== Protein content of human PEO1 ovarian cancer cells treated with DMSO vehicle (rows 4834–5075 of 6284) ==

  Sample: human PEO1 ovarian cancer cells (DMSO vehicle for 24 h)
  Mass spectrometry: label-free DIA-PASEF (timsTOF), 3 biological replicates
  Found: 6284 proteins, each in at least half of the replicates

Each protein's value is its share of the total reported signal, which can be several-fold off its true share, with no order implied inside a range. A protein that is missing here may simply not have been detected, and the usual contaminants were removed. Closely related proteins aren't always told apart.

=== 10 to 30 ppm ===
  Phospholipid-transporting ATPase ABCA3 (ABCA3) [Q99758]
  Putative protein-lysine deacylase ABHD14B (ABHD14B) [Q96IU4]
  Acyl-CoA dehydrogenase family member 10 (ACAD10) [Q6JQN1]
  Acyl-CoA dehydrogenase family member 11 (ACAD11) [Q709F0]
  Adenylate cyclase type 6 (ADCY6) [O43306]
  Alpha-adducin (ADD1) [P35611]
  AF4/FMR2 family member 4 (AFF4) [Q9UHB7]
  1-acyl-sn-glycerol-3-phosphate acyltransferase alpha (AGPAT1) [Q99943]
  DNA oxidative demethylase ALKBH2 (ALKBH2) [Q6NS38]
  Ankyrin-3 (ANK3) [Q12955]
  AP-1 complex subunit mu-2 (AP1M2) [Q9Y6Q5]
  Aprataxin (APTX) [Q7Z2E3]
  Arf-GAP with Rho-GAP domain, ANK repeat and PH domain-containing protein 1 (ARAP1) [Q96P48]
  Rho GTPase-activating protein 21 (ARHGAP21) [Q5T5U3]
  Arylsulfatase B (ARSB) [P15848]
  ATPase family AAA domain-containing protein 2B (ATAD2B) [Q9ULI0]
  Atlastin-1 (ATL1) [Q8WXF7]
  BCL2/adenovirus E1B 19 kDa protein-interacting protein 2 (BNIP2) [Q12982]
  Mitotic checkpoint serine/threonine-protein kinase BUB1 beta (BUB1B) [O60566]
  Bombesin receptor-activated protein C6orf89 (C6orf89) [Q6UWU4]
  Cell adhesion molecule 1 (CADM1) [Q9BY67]
  Guided entry of tail-anchored proteins factor CAMLG (CAMLG) [P49069]
  Caspase-2 (CASP2) [P42575]
  Caspase-8 (CASP8) [Q14790]
  Coiled-coil domain-containing protein 43 (CCDC43) [Q96MW1]
  CCN family member 1 (CCN1) [O00622]
  Cyclin-Y-like protein 1 (CCNYL1) [Q8N7R7]
  CD99 antigen-like protein 2 (CD99L2) [Q8TCZ2]
  Cdc42 effector protein 1 (CDC42EP1) [Q00587]
  Cadherin-4 (CDH4) [P55283]
  Cyclin-dependent kinase 2 (CDK2) [P24941]
  Centromere protein O (CENPO) [Q9BU64]
  Cilia- and flagella-associated protein 20 (CFAP20) [Q9Y6A4]
  Rab proteins geranylgeranyltransferase component A 2 (CHML) [P26374]
  C-type lectin domain family 11 member A (CLEC11A) [Q9Y240]
  Conserved oligomeric Golgi complex subunit 5 (COG5) [Q9UP83]
  Atypical kinase COQ8B, mitochondrial (COQ8B) [Q96D53]
  Coronin-7 (CORO7) [P57737]
  Carboxypeptidase Q (CPQ) [Q9Y646]
  Dihydropyrimidinase-related protein 1 (CRMP1) [Q14194]
  Peroxisomal carnitine O-octanoyltransferase (CROT) [Q9UKG9]
  Cullin-5 (CUL5) [Q93034]
  CWF19-like protein 2 (CWF19L2) [Q2TBE0]
  Uncharacterized protein CXorf38 (CXorf38) [Q8TB03]
  Neuferricin (CYB5D2) [Q8WUJ1]
  Disabled homolog 2-interacting protein (DAB2IP) [Q5VWQ8]
  Diacylglycerol lipase-beta (DAGLB) [Q8NCG7]
  DCN1-like protein 5 (DCUN1D5) [Q9BTE7]
  DENN domain-containing protein 10 (DENND10) [Q8TCE6]
  DENN domain-containing protein 11 (DENND11) [A4D1U4]
  Probable ATP-dependent RNA helicase DHX35 (DHX35) [Q9H5Z1]
  Disco-interacting protein 2 homolog B (DIP2B) [Q9P265]
  Disks large homolog 5 (DLG5) [Q8TDM6]
  Disks large-associated protein 4 (DLGAP4) [Q9Y2H0]
  Dystrophin (DMD) [P11532]
  DnaJ homolog subfamily B member 2 (DNAJB2) [P25686]
  5-hydroxymethyl-dUMP N-hydrolase (DNPH1) [O43598]
  Deoxynucleotidyltransferase terminal-interacting protein 1 (DNTTIP1) [Q9H147]
  Dedicator of cytokinesis protein 5 (DOCK5) [Q9H7D0]
  Protein C-mannosyl-transferase DPY19L1 (DPY19L1) [Q2PZI1]
  D-aminoacyl-tRNA deacylase 1 (DTD1) [Q8TEA8]
  Dual specificity protein phosphatase 23 (DUSP23) [Q9BVJ7]
  Enoyl-CoA hydratase domain-containing protein 3, mitochondrial (ECHDC3) [Q96DC8]
  EEF1A lysine methyltransferase 2 (EEF1AKMT2) [Q5JPI9]
  EF-hand calcium-binding domain-containing protein 14 (EFCAB14) [O75071]
  Translation initiation factor eIF2B subunit beta (EIF2B2) [P49770]
  EARP and GARP complex-interacting protein 1 (EIPR1) [Q53HC9]
  Elongator complex protein 3 (ELP3) [Q9H9T3]
  Ectonucleoside triphosphate diphosphohydrolase 4 (ENTPD4) [Q9Y227]
  Bifunctional epoxide hydrolase 2 (EPHX2) [P34913]
  EPM2A-interacting protein 1 (EPM2AIP1) [Q7L775]
  N-acetyltransferase ESCO2 (ESCO2) [Q56NI9]
  Exostosin-like 3 (EXTL3) [O43909]
  Protein NOXP20 (FAM114A1) [Q8IWE2]
  Protein FAM91A1 (FAM91A1) [Q658Y4]
  Tumor necrosis factor receptor superfamily member 6 (FAS) [P25445]
  F-box/LRR-repeat protein 6 (FBXL6) [Q8N531]
  F-box only protein 38 (FBXO38) [Q6PIJ6]
  Protein fem-1 homolog B (FEM1B) [Q9UK73]
  FH1/FH2 domain-containing protein 1 (FHOD1) [Q9Y613]
  Peptidyl-prolyl cis-trans isomerase FKBP14 (FKBP14) [Q9NWM8]
  Forkhead box protein P1 (FOXP1) [Q9H334]
  Ferritin light chain (FTL) [P02792]
  tRNA (cytidine(32)/guanosine(34)-2'-O)-methyltransferase (FTSJ1) [Q9UET6]
  Plasma alpha-L-fucosidase (FUCA2) [Q9BTY2]
  Rab GDP dissociation inhibitor alpha (GDI1) [P31150]
  Golgi to ER traffic protein 4 homolog (GET4) [Q7L5D6]
  ARF GTPase-activating protein GIT1 (GIT1) [Q9Y2X7]
  Golgin subfamily A member 1 (GOLGA1) [Q92805]
  Glycerol-3-phosphate dehydrogenase 1-like protein (GPD1L) [Q8N335]
  G protein-regulated inducer of neurite outgrowth 1 (GPRIN1) [Q7Z2K8]
  Genetic suppressor element 1 (GSE1) [Q14687]
  Transcription initiation factor IIA subunit 1 (GTF2A1) [P52655]
  General transcription factor IIH subunit 2 (GTF2H2) [Q13888]
  Beta-glucuronidase (GUSB) [P08236]
  GDNF-inducible zinc finger protein 1 (GZF1) [Q9H116]
  Histone deacetylase 3 (HDAC3) [O15379]
  Heparanase (HPSE) [Q9Y251]
  Insulin-like growth factor 2 mRNA-binding protein 1 (IGF2BP1) [Q9NZI8]
  Inositol polyphosphate 4-phosphatase type II (INPP4B) [O15327]
  Importin-9 (IPO9) [Q96P70]
  Bifunctional arginine demethylase and lysyl-hydroxylase JMJD6 (JMJD6) [Q6NYC1]
  Intermediate conductance calcium-activated potassium channel protein 4 (KCNN4) [O15554]
  BTB/POZ domain-containing protein KCTD1 (KCTD1) [Q719H9]
  ER lumen protein-retaining receptor 1 (KDELR1) [P24390]
  Uncharacterized protein KIAA0040 (KIAA0040) [Q15053]
  Dyslexia-associated protein KIAA0319-like protein (KIAA0319L) [Q8IZA0]
  Kinetochore-associated protein 1 (KNTC1) [P50748]
  Lethal(3)malignant brain tumor-like protein 3 (L3MBTL3) [Q96JM7]
  Ragulator complex protein LAMTOR2 (LAMTOR2) [Q9Y2Q5]
  Leukocyte receptor cluster member 8 (LENG8) [Q96PV6]
  LIM and calponin homology domains-containing protein 1 (LIMCH1) [Q9UPQ0]
  Low-density lipoprotein receptor-related protein 8 (LRP8) [Q14114]
  E3 ubiquitin-protein ligase listerin (LTN1) [O94822]
  Mitotic spindle assembly checkpoint protein MAD2A (MAD2L1) [Q13257]
  Dual specificity mitogen-activated protein kinase kinase 4 (MAP2K4) [P45985]
  Mini-chromosome maintenance complex-binding protein (MCMBP) [Q9BTE3]
  Mediator of RNA polymerase II transcription subunit 12 (MED12) [Q93074]
  Mediator of RNA polymerase II transcription subunit 25 (MED25) [Q71SY5]
  Mediator of RNA polymerase II transcription subunit 29 (MED29) [Q9NX70]
  Mediator of RNA polymerase II transcription subunit 30 (MED30) [Q96HR3]
  E3 ubiquitin-protein ligase MGRN1 (MGRN1) [O60291]
  MHC class I polypeptide-related sequence A (MICA) [Q29983]
  Malonyl-CoA decarboxylase, mitochondrial (MLYCD) [O95822]
  MMS19 nucleotide excision repair protein homolog (MMS19) [Q96T76]
  Multiple myeloma tumor-associated protein 2 (MMTAG2) [Q9BU76]
  Magnesium transporter MRS2 homolog, mitochondrial (MRS2) [Q9HD23]
  Microtubule cross-linking factor 2 (MTCL2) [O94964]
  Mitochondrial fission regulator 1-like (MTFR1L) [Q9H019]
  Mitochondrial fission regulator 2 (MTFR2) [Q6P444]
  SOSS complex subunit B1 (NABP2) [Q9BQ15]
  Nuclear factor NF-kappa-B p100 subunit (NFKB2) [Q00653]
  NF-kappa-B-activating protein (NKAP) [Q8N5F7]
  Nuclear respiratory factor 1 (NRF1) [Q16656]
  5'-nucleotidase domain-containing protein 1 (NT5DC1) [Q5TFE4]
  Dehydrodolichyl diphosphate synthase complex subunit NUS1 (NUS1) [Q96E22]
  Origin recognition complex subunit 6 (ORC6) [Q9Y5N6]
  Oxysterol-binding protein-related protein 11 (OSBPL11) [Q9BXB4]
  OTU domain-containing protein 4 (OTUD4) [Q01804]
  Transmembrane prolyl 4-hydroxylase (P4HTM) [Q9NXG6]
  Peptidyl-glycine alpha-amidating monooxygenase (PAM) [P19021]
  Probable proline--tRNA ligase, mitochondrial (PARS2) [Q7L3T8]
  Protocadherin gamma-C3 (PCDHGC3) [Q9UN70]
  Peroxisomal trans-2-enoyl-CoA reductase (PECR) [Q9BY49]
  Retrotransposon-derived protein PEG10 (PEG10) [Q86TG7]
  ATP-dependent 6-phosphofructokinase, liver type (PFKL) [P17858]
  Phosphatidylinositol 4-kinase type 2-beta (PI4K2B) [Q8TCG2]
  Phosphatidylinositol 4-kinase alpha (PI4KA) [P42356]
  1-phosphatidylinositol 4,5-bisphosphate phosphodiesterase beta-3 (PLCB3) [Q01970]
  1-phosphatidylinositol 4,5-bisphosphate phosphodiesterase delta-3 (PLCD3) [Q8N3E9]
  DNA polymerase alpha subunit B (POLA2) [Q14181]
  DNA-directed RNA polymerase II subunit RPB7 (POLR2G) [P62487]
  Protein phosphatase 1A (PPM1A) [P35813]
  Serine/threonine-protein phosphatase 4 regulatory subunit 3A (PPP4R3A) [Q6IN85]
  Protease-associated domain-containing protein 1 (PRADC1) [Q9BSG0]
  5'-AMP-activated protein kinase subunit gamma-1 (PRKAG1) [P54619]
  Protein PRRC2B (PRRC2B) [Q5JSZ5]
  Testisin (PRSS21) [Q9Y6M0]
  Serine/threonine-protein phosphatase 2A activator (PTPA) [Q15257]
  Tyrosine-protein phosphatase non-receptor type 9 (PTPN9) [P43378]
  Receptor-type tyrosine-protein phosphatase S (PTPRS) [Q13332]
  Putative peptidyl-tRNA hydrolase PTRHD1 (PTRHD1) [Q6GMV3]
  Uncharacterized protein FLJ45252 (Q6ZSR9)
  Ras-related protein Rab-27B (RAB27B) [O00194]
  Ras GTPase-activating protein nGAP (RASAL2) [Q9UJF2]
  Putative ribosome-binding factor A, mitochondrial (RBFA) [Q8N0V3]
  RNA-binding protein 5 (RBM5) [P52756]
  CAAX prenyl protease 2 (RCE1) [Q9Y256]
  Inactive rhomboid protein 2 (RHBDF2) [Q6PJF5]
  Mitochondrial Rho GTPase 1 (RHOT1) [Q8IXI2]
  Ras and Rab interactor 1 (RIN1) [Q13671]
  E3 ubiquitin-protein ligase RNF114 (RNF114) [Q9Y508]
  E3 ubiquitin-protein ligase RNF170 (RNF170) [Q96K19]
  RING finger protein 214 (RNF214) [Q8ND24]
  mRNA-capping enzyme (RNGTT) [O60942]
  Retinitis pigmentosa 9 protein (RP9) [Q8TA86]
  Ras-responsive element-binding protein 1 (RREB1) [Q92766]
  Protein RUFY3 (RUFY3) [Q7L099]
  Sterol regulatory element-binding protein cleavage-activating protein (SCAP) [Q12770]
  Retinoid-inducible serine carboxypeptidase (SCPEP1) [Q9HB40]
  SCY1-like protein 2 (SCYL2) [Q6P3W7]
  Septin-6 (SEPTIN6) [Q14141]
  Sphingosine-1-phosphate phosphatase 1 (SGPP1) [Q9BX95]
  Small glutamine-rich tetratricopeptide repeat-containing protein alpha (SGTA) [O43765]
  SIN3-HDAC complex-associated factor (SINHCAF) [Q9NP50]
  Sialin (SLC17A5) [Q9NRA2]
  Solute carrier family 35 member B1 (SLC35B1) [P78383]
  Zinc transporter ZIP11 (SLC39A11) [Q8N1S5]
  Metal cation symporter ZIP14 (SLC39A14) [Q15043]
  Mothers against decapentaplegic homolog 4 (SMAD4) [Q13485]
  U4/U6.U5 small nuclear ribonucleoprotein 27 kDa protein (SNRNP27) [Q8WVK2]
  Sortilin-related receptor (SORL1) [Q92673]
  Protein spinster homolog 1 (SPNS1) [Q9H2V7]
  Speckle-type POZ protein (SPOP) [O43791]
  Protein phosphatase Slingshot homolog 3 (SSH3) [Q8TE77]
  StAR-related lipid transfer protein 7, mitochondrial (STARD7) [Q9NQZ5]
  STEAP1 protein (STEAP1) [Q9UHE8]
  Sushi domain-containing protein 2 (SUSD2) [Q9UGT4]
  E3 ubiquitin-protein ligase synoviolin (SYVN1) [Q86TM6]
  Transcription initiation factor TFIID subunit 10 (TAF10) [Q12962]
  Telomere length regulation protein TEL2 homolog (TELO2) [Q9Y4R8]
  Transcription factor E3 (TFE3) [P19532]
  Thrombospondin-3 (THBS3) [P49746]
  Voltage-gated chloride channel TMC4 (TMC4) [Q7Z404]
  Transmembrane channel-like protein 6 (TMC6) [Q7Z403]
  Transmembrane protein 256 (TMEM256) [Q8N2U0]
  Transmembrane protein 62 (TMEM62) [Q0P6H9]
  EKC/KEOPS complex subunit TP53RK (TP53RK) [Q96S44]
  TNF receptor-associated factor 4 (TRAF4) [Q9BUZ4]
  Trafficking protein particle complex subunit 8 (TRAPPC8) [Q9Y2L5]
  Thyrotropin-releasing hormone-degrading ectoenzyme (TRHDE) [Q9UKU6]
  Tsukushi (TSKU) [Q8WUA8]
  Tetraspanin-3 (TSPAN3) [O60637]
  TELO2-interacting protein 2 (TTI2) [Q6NXR4]
  Dual specificity protein kinase TTK (TTK) [P33981]
  Thymidine phosphorylase (TYMP) [P19971]
  S-adenosyl-L-methionine-dependent tRNA 4-demethylwyosine synthase TYW1 (TYW1) [Q9NV66]
  Ubiquitin-associated domain-containing protein 2 (UBAC2) [Q8NBM4]
  Ubiquitin conjugation factor E4 B (UBE4B) [O95155]
  Ubiquitin domain-containing protein UBFD1 (UBFD1) [O14562]
  Ubinuclein-1 (UBN1) [Q9NPG3]
  Ubinuclein-2 (UBN2) [Q6ZU65]
  UBX domain-containing protein 6 (UBXN6) [Q9BZV1]
  UBX domain-containing protein 8 (UBXN8) [O00124]
  Protein unc-119 homolog B (UNC119B) [A6NIH7]
  Ubiquitin carboxyl-terminal hydrolase 15 (USP15) [Q9Y4E8]
  Ubiquitin carboxyl-terminal hydrolase 19 (USP19) [O94966]
  Vasorin (VASN) [Q6EMK4]
  Vacuolar protein sorting-associated protein 18 homolog (VPS18) [Q9P253]
  Vacuolar protein sorting-associated protein 28 homolog (VPS28) [Q9UK41]
  VPS35 endosomal protein-sorting factor-like (VPS35L) [Q7Z3J2]
  WW domain-binding protein 4 (WBP4) [O75554]
  WD repeat-containing protein 26 (WDR26) [Q9H7D7]
  Bifunctional 3'-5' exonuclease/ATP-dependent helicase WRN (WRN) [Q14191]
  Protein YIPF3 (YIPF3) [Q9GZM5]
  Zinc finger C2HC domain-containing protein 1A (ZC2HC1A) [Q96GY0]
  Zinc finger CCCH domain-containing protein 15 (ZC3H15) [Q8WU90]
  Zinc finger homeobox protein 3 (ZFHX3) [Q15911]
  Zinc finger protein 121 (ZNF121) [P58317]
  Zinc finger protein 217 (ZNF217) [O75362]
  Zinc finger protein 24 (ZNF24) [P17028]
  Zinc finger protein 608 (ZNF608) [Q9ULD9]